== Rattus norvegicus Dus2, tRNA-dihydrouridine(20) synthase [A6IYV4] ==

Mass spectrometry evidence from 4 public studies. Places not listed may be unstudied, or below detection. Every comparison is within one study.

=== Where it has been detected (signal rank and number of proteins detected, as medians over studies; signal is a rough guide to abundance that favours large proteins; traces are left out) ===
glomerulus [#2700 of 6200 (1 study)]
INS-1E cells [#3400 of 10000 (1 study)]
INS-1 cells [#2900 of 5000 (1 study)]
kidney tubules [#3600 of 5900 (1 study)]
heart primordium [#4800 of 7200 (1 study)]

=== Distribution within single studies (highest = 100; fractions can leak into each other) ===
fractions of INS-1E cells: cytoplasm 100, whole 63, membranes 19

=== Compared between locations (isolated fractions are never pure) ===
Rattus norvegicus INS-1E cells | membrane fraction vs total lysate | 4-fold lower (n=3)
Rattus norvegicus INS-1E cells | nucleus vs total lysate | quantified only in total (n=3)